Proteins secreted by human adipose-derived stem cells in serum-free culture (rows 1–175 of 700)

Adipose-derived stem cells are mesenchymal stromal cells isolated from fat, here obtained from liposuction tissue by collagenase digestion and expanded in culture. Once the cells reached full confluence they were kept for seven days without a medium change in serum-free, phenol red-free alpha-MEM, and the conditioned medium was collected as the secretome. Secretomes from five donors were pooled to even out differences between individuals, and the material was studied as a possible cell-free treatment for skin wounds.

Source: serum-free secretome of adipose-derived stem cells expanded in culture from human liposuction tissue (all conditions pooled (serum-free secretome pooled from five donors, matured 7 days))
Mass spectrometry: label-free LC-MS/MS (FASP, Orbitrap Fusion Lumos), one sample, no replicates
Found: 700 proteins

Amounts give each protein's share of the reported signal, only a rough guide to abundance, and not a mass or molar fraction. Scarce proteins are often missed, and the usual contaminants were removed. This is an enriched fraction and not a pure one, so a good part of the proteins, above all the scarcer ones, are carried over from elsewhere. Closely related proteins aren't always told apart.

| Rank | Gene name | Name | Amount (%) | Annotated in |
| --- | --- | --- | --- | --- |
| 1 | FN1 | Fibronectin | 38 | secreted and extracellular space |
| 2 | COL1A1 | Collagen alpha-1(I) chain | 4.3 | secreted and extracellular space |
| 3 | COL6A3 | Collagen alpha-3(VI) chain | 3.9 | secreted and extracellular space |
| 4 | MMP2 | 72 kDa type IV collagenase | 3 | secreted and extracellular space |
| 5 | TIMP1 | Metalloproteinase inhibitor 1 | 3 | secreted |
| 6 | SERPINF1 | Pigment epithelium-derived factor | 2.8 | secreted and melanosome |
| 7 | COL1A2 | Collagen alpha-2(I) chain | 2.7 | secreted and extracellular space |
| 8 | VIM | Vimentin | 2.1 | cytoplasm and cytoskeleton |
| 9 | COL6A1 | Collagen alpha-1(VI) chain | 2 | secreted and extracellular space |
| 10 | TGFBI | Transforming growth factor-beta-induced protein ig-h3 | 1.9 | secreted and extracellular space |
| 11 | LUM | Lumican | 1.8 | secreted and extracellular space |
| 12 | BGN | Biglycan | 1.5 | secreted and extracellular space |
| 13 | POSTN | Periostin | 1.5 | Golgi and secreted |
| 14 | VCAN | Versican core protein | 1.4 | secreted and extracellular space |
| 15 | LAMC1 | Laminin subunit gamma-1 | 1.2 | secreted and extracellular space |
| 16 | LAMB1 | Laminin subunit beta-1 | 1.1 | secreted and extracellular space |
| 17 | COL12A1 | Collagen alpha-1(XII) chain | 0.97 | secreted and extracellular space |
| 18 | SERPINE1 | Plasminogen activator inhibitor 1 | 0.93 | secreted |
| 19 | LGALS3BP | Galectin-3-binding protein | 0.85 | secreted and extracellular space |
| 20 | THBS1 | Thrombospondin-1 | 0.84 | secreted and cell surface |
| 21 | COL3A1 | Collagen alpha-1(III) chain | 0.83 | secreted and extracellular space |
| 22 | LAMA4 | Laminin subunit alpha-4 | 0.8 | secreted and extracellular space |
| 23 | FSTL1 | Follistatin-related protein 1 | 0.79 | secreted |
| 24 | SPARC | SPARC | 0.71 | secreted and extracellular space |
| 25 | COL5A1 | Collagen alpha-1(V) chain | 0.58 | secreted and extracellular space |
| 26 | COL6A2 | Collagen alpha-2(VI) chain | 0.57 | secreted and extracellular space |
| 27 | NUCB1 | Nucleobindin-1 | 0.56 | Golgi and cytoplasm |
| 28 | DCN | Decorin | 0.55 | secreted and extracellular space |
| 29 | HSPG2 | Basement membrane-specific heparan sulfate proteoglycan core protein | 0.51 | secreted and extracellular space |
| 30 | C1S | Complement C1s subcomponent | 0.49 | secreted and cell surface |
| 31 | PCOLCE | Procollagen C-endopeptidase enhancer 1 | 0.49 | secreted |
| 32 | THBS2 | Thrombospondin-2 | 0.49 |  |
| 33 | QSOX1 | Sulfhydryl oxidase 1 | 0.47 | Golgi and secreted |
| 34 | C1R | Complement C1r subcomponent | 0.46 | secreted and cell surface |
| 35 | LTBP2 | Latent-transforming growth factor beta-binding protein 2 | 0.45 | secreted and extracellular space |
| 36 | ACTB/ACTG1 | Actin, cytoplasmic 1 | 0.38 | cytoplasm and cytoskeleton |
| 37 | COMP | Cartilage oligomeric matrix protein | 0.38 | secreted and extracellular space |
| 38 | LAMA2 | Laminin subunit alpha-2 | 0.35 | secreted and extracellular space |
| 39 | LTBP1 | Latent-transforming growth factor beta-binding protein 1 | 0.34 | secreted and extracellular space |
| 40 | ECM1 | Extracellular matrix protein 1 | 0.34 | secreted and extracellular space |
| 41 | FBN1 | Fibrillin-1 | 0.33 | secreted and extracellular space |
| 42 | PTX3 | Pentraxin-related protein PTX3 | 0.29 | secreted |
| 43 | ISLR | Immunoglobulin superfamily containing leucine-rich repeat protein | 0.29 | secreted |
| 44 | FBLN1 | Fibulin-1 | 0.27 | secreted and extracellular space |
| 45 | ACTN1 | Alpha-actinin-1 | 0.25 | cytoplasm and cytoskeleton |
| 46 | MMP1 | Interstitial collagenase | 0.25 | secreted and extracellular space |
| 47 | CHI3L1 | Chitinase-3-like protein 1 | 0.23 | secreted and extracellular space |
| 48 | B2M | Beta-2-microglobulin | 0.23 | secreted and cell surface |
| 49 | IGFBP7 | Insulin-like growth factor-binding protein 7 | 0.23 | secreted |
| 50 | CDH11 | Cadherin-11 | 0.21 | cell membrane |
| 51 | TIMP2 | Metalloproteinase inhibitor 2 | 0.21 | secreted |
| 52 | ITGBL1 | Integrin beta-like protein 1 | 0.2 | secreted |
| 53 | LAMA1 | Laminin subunit alpha-1 | 0.2 | secreted and extracellular space |
| 54 | PLOD1 | Procollagen-lysine,2-oxoglutarate 5-dioxygenase 1 | 0.19 | rough endoplasmic reticulum membrane |
| 55 | IGFBP4 | Insulin-like growth factor-binding protein 4 | 0.19 | secreted |
| 56 | TPI1 | Triosephosphate isomerase | 0.19 | cytoplasm |
| 57 | TTN | Titin | 0.17 | cytoplasm and nucleus |
| 58 | NUCB2 | Nucleobindin-2 | 0.17 | Golgi and membrane |
| 59 | CTHRC1 | Collagen triple helix repeat-containing protein 1 | 0.17 | secreted and extracellular space |
| 60 | PSAP | Prosaposin | 0.17 | lysosome and secreted |
| 61 | CLEC3B | Tetranectin | 0.16 | secreted |
| 62 | FLNA | Filamin-A | 0.16 | cytoplasm and cell cortex |
| 63 | NID1 | Nidogen-1 | 0.16 | secreted and extracellular space |
| 64 | C3 | Complement C3 | 0.16 | secreted and cell surface |
| 65 | COL5A2 | Collagen alpha-2(V) chain | 0.15 | secreted and extracellular space |
| 66 | SEMA7A | Semaphorin-7A | 0.15 | cell membrane |
| 67 | YWHAE | 14-3-3 protein epsilon | 0.15 | nucleus and cytoplasm |
| 68 | OLFML3 | Olfactomedin-like protein 3 | 0.15 | secreted |
| 69 | PDIA3 | Protein disulfide-isomerase A3 | 0.13 | endoplasmic reticulum and melanosome |
| 70 | HSPA5 | Endoplasmic reticulum chaperone BiP | 0.13 | endoplasmic reticulum and melanosome |
| 71 | AGRN | Agrin | 0.13 | secreted and extracellular space |
| 72 | MMP3 | Stromelysin-1 | 0.12 | secreted and extracellular space |
| 73 | CFH | Complement factor H | 0.12 | secreted |
| 74 | ABI3BP | Target of Nesh-SH3 | 0.11 | secreted |
| 75 | COL11A1 | Collagen alpha-1(XI) chain | 0.11 | secreted and extracellular space |
| 76 | SRPX | Sushi repeat-containing protein SRPX | 0.1 | cell surface |
| 77 | CTSB | Cathepsin B | 0.096 | lysosome and melanosome |
| 78 | CLU | Clusterin | 0.093 | secreted and cytoplasm |
| 79 | INHBA | Inhibin beta A chain | 0.09 | secreted |
| 80 | LMNA | Prelamin-A/C | 0.089 | nucleus and nucleoplasm |
| 81 | CLEC11A | C-type lectin domain family 11 member A | 0.088 | cytoplasm and secreted |
| 82 | PXDN | Peroxidasin homolog | 0.088 | secreted and extracellular space |
| 83 | EFEMP1 | EGF-containing fibulin-like extracellular matrix protein 1 | 0.087 | secreted and extracellular space |
| 84 | CTSD | Cathepsin D | 0.086 | lysosome and melanosome |
| 85 | PPIB | Peptidyl-prolyl cis-trans isomerase B | 0.084 | virion and endoplasmic reticulum |
| 86 | TNC | Tenascin | 0.083 | secreted and extracellular space |
| 87 | MXRA5 | Matrix-remodeling-associated protein 5 | 0.08 | secreted |
| 88 | CDH2 | Cadherin-2 | 0.079 | cell membrane and sarcolemma |
| 89 | EMILIN1 | EMILIN-1 | 0.078 | secreted and extracellular space |
| 90 | SPON2 | Spondin-2 | 0.078 | secreted and extracellular space |
| 91 | CD109 | CD109 antigen | 0.073 | cell membrane |
| 92 | HMCN1 | Hemicentin-1 | 0.072 | secreted and extracellular space |
| 93 | TPM4 | Tropomyosin alpha-4 chain | 0.072 | cytoplasm and cytoskeleton |
| 94 | ANXA2/ANXA2P2 | Annexin A2 | 0.071 | secreted and extracellular space |
| 95 | PTGDS | Prostaglandin-H2 D-isomerase | 0.071 | rough endoplasmic reticulum and nucleus |
| 96 | CST3 | Cystatin-C | 0.068 | secreted |
| 97 | LOX | Protein-lysine 6-oxidase | 0.067 | secreted and extracellular space |
| 98 | AEBP1 | Adipocyte enhancer-binding protein 1 | 0.067 | secreted and cytoplasm |
| 99 | IGFBP6 | Insulin-like growth factor-binding protein 6 | 0.065 | secreted |
| 100 | PLTP | Phospholipid transfer protein | 0.065 | secreted and nucleus |
| 101 | CLSTN1 | Calsyntenin-1 | 0.063 | postsynaptic cell membrane and endoplasmic reticulum |
| 102 | LDHA | L-lactate dehydrogenase A chain | 0.059 | cytoplasm |
| 103 | P4HB | Protein disulfide-isomerase | 0.057 | endoplasmic reticulum and melanosome |
| 104 | HTRA1 | Serine protease HTRA1 | 0.056 | cell membrane and secreted |
| 105 | SSC5D | Soluble scavenger receptor cysteine-rich domain-containing protein SSC5D | 0.056 | secreted and cytoplasm |
| 106 | SDF4 | 45 kDa calcium-binding protein | 0.055 | Golgi and cytoplasm |
| 107 | MSN | Moesin | 0.054 | cell membrane and cytoplasm |
| 108 | CALM3/CALM2/CALM1 | Calmodulin-3 | 0.054 | cytoplasm and cytoskeleton |
| 109 | LAMB2 | Laminin subunit beta-2 | 0.053 | secreted and extracellular space |
| 110 | TAGLN | Transgelin | 0.052 | cytoplasm |
| 111 | LGALS1 | Galectin-1 | 0.052 | secreted and extracellular space |
| 112 | LRP1 | Prolow-density lipoprotein receptor-related protein 1 | 0.051 | cell membrane and membrane |
| 113 | NPC2 | NPC intracellular cholesterol transporter 2 | 0.049 | secreted and endoplasmic reticulum |
| 114 | YWHAZ | 14-3-3 protein zeta/delta | 0.049 | cytoplasm and melanosome |
| 115 | COL15A1 | Collagen alpha-1(XV) chain | 0.045 | secreted and extracellular space |
| 116 | SPOCK1 | Testican-1 | 0.044 | secreted and extracellular space |
| 117 | CDH13 | Cadherin-13 | 0.042 | cell membrane and cytoplasm |
| 118 | DKK3 | Dickkopf-related protein 3 | 0.042 | secreted |
| 119 | GDI2 | Rab GDP dissociation inhibitor beta | 0.042 | cytoplasm and membrane |
| 120 | VASN | Vasorin | 0.041 | membrane and secreted |
| 121 | LDHB | L-lactate dehydrogenase B chain | 0.041 | cytoplasm and mitochondrion |
| 122 | CSF1 | Macrophage colony-stimulating factor 1 | 0.04 | cell membrane and secreted |
| 123 | ACTN4 | Alpha-actinin-4 | 0.04 | nucleus and cytoplasm |
| 124 | GOLM1 | Golgi membrane protein 1 | 0.039 | Golgi |
| 125 | NID2 | Nidogen-2 | 0.039 | secreted and extracellular space |
| 126 | HEXA | Beta-hexosaminidase subunit alpha | 0.038 | lysosome |
| 127 | SERPING1 | Plasma protease C1 inhibitor | 0.038 | secreted |
| 128 | PLEC | Plectin | 0.037 | cytoplasm and cytoskeleton |
| 129 | ANPEP | Aminopeptidase N | 0.037 | cell membrane |
| 130 | GSN | Gelsolin | 0.036 | cytoplasm and cytoskeleton |
| 131 | HEXB | Beta-hexosaminidase subunit beta | 0.036 | lysosome and cytoplasmic vesicle |
| 132 | IGFBP5 | Insulin-like growth factor-binding protein 5 | 0.035 | secreted and cytoplasm |
| 133 | PGAM1 | Phosphoglycerate mutase 1 | 0.035 |  |
| 134 | PDIA6 | Protein disulfide-isomerase A6 | 0.034 | endoplasmic reticulum and cell membrane |
| 135 | EFEMP2 | EGF-containing fibulin-like extracellular matrix protein 2 | 0.034 | secreted and extracellular space |
| 136 | VCL | Vinculin | 0.033 | cell membrane and cell junction |
| 137 | MFAP4 | Microfibril-associated glycoprotein 4 | 0.033 | secreted and extracellular space |
| 138 | SERPINH1 | Serpin H1 | 0.033 | endoplasmic reticulum |
| 139 | MYH9 | Myosin-9 | 0.033 | cytoplasm and cytoskeleton |
| 140 | GPI | Glucose-6-phosphate isomerase | 0.032 | cytoplasm and secreted |
| 141 | ALDOA | Fructose-bisphosphate aldolase A | 0.032 | cytoplasm and myofibril |
| 142 | SERPINE2 | Glia-derived nexin | 0.032 | secreted and extracellular space |
| 143 | PLOD3 | Multifunctional procollagen lysine hydroxylase and glycosyltransferase LH3 | 0.032 | rough endoplasmic reticulum and endoplasmic reticulum |
| 144 | CTSZ | Cathepsin Z | 0.031 | lysosome |
| 145 | FBLN5 | Fibulin-5 | 0.031 | secreted and extracellular space |
| 146 | IGFBP3 | Insulin-like growth factor-binding protein 3 | 0.03 | secreted and nucleus |
| 147 | APOE | Apolipoprotein E | 0.029 | secreted and extracellular space |
| 148 | B4GALT1 | Beta-1,4-galactosyltransferase 1 | 0.029 | Golgi and cell membrane |
| 149 | CFB | Complement factor B | 0.029 | secreted and cell surface |
| 150 | FANCM | Fanconi anemia group M protein | 0.028 | nucleus |
| 151 | PTK7 | Inactive tyrosine-protein kinase 7 | 0.027 | membrane and cell junction |
| 152 | DSP | Desmoplakin | 0.027 | cell junction and desmosome |
| 153 | TXNDC5 | Thioredoxin domain-containing protein 5 | 0.027 | endoplasmic reticulum |
| 154 | EXT2 | Exostosin-2 | 0.026 | Golgi and endoplasmic reticulum |
| 155 | MARCKS | Myristoylated alanine-rich C-kinase substrate | 0.026 | cell membrane and cytoplasm |
| 156 | CTSL | Procathepsin L | 0.025 | lysosome and apical cell membrane |
| 157 | ENO1 | Alpha-enolase | 0.025 | cytoplasm and cell membrane |
| 158 | FBLN2 | Fibulin-2 | 0.025 | secreted and extracellular space |
| 159 | PPIA | Peptidyl-prolyl cis-trans isomerase A | 0.025 | cytoplasm and secreted |
| 160 | EXT1 | Exostosin-1 | 0.025 | Golgi and endoplasmic reticulum |
| 161 | PRDX1 | Peroxiredoxin-1 | 0.025 | cytoplasm and melanosome |
| 162 | FBN2 | Fibrillin-2 | 0.024 | secreted and extracellular space |
| 163 | SRGN | Serglycin | 0.023 | cytoplasmic granule and cytolytic granule |
| 164 | MDH2 | Malate dehydrogenase, mitochondrial | 0.023 | mitochondrion |
| 165 | NRP1 | Neuropilin-1 | 0.023 | secreted and mitochondrion |
| 166 | PAM | Peptidyl-glycine alpha-amidating monooxygenase | 0.022 | cytoplasmic vesicle and secretory vesicle membrane |
| 167 | STC2 | Stanniocalcin-2 | 0.022 | secreted |
| 168 | CD81 | CD81 antigen | 0.022 | cell membrane and basolateral cell membrane |
| 169 | RCN3 | Reticulocalbin-3 | 0.022 | endoplasmic reticulum |
| 170 | SH3BGRL3 | SH3 domain-binding glutamic acid-rich-like protein 3 | 0.021 | cytoplasm and cytosol |
| 171 | DAG1 | Dystroglycan 1 | 0.021 | secreted and extracellular space |
| 172 | HSP90B1 | Endoplasmin | 0.021 | endoplasmic reticulum and sarcoplasmic reticulum lumen |
| 173 | CALR | Calreticulin | 0.021 | endoplasmic reticulum and cytoplasm |
| 174 | ATP6AP1 | V-type proton ATPase subunit S1 | 0.02 | endoplasmic reticulum and cytoplasmic vesicle |
| 175 | RARRES2 | Retinoic acid receptor responder protein 2 | 0.02 | secreted |

Extracellular matrix dominates the top of the list: fibronectin, collagens of types I, III, V, VI and XII, laminins, and small leucine-rich proteoglycans such as lumican, biglycan and decorin. Proteins that remodel or regulate that matrix are also prominent, including MMP2, MMP1, TIMP1, TIMP2, PAI-1 (SERPINE1) and the latent TGF-beta binding proteins, a profile typical of fibroblast-like stromal cells. Cytoskeletal and cytoplasmic proteins such as vimentin, actin and malate dehydrogenase are also present, likely released from cells during the long conditioning period rather than actively secreted. Values are each protein's share of the summed intensity in the pooled sample, not absolute amounts.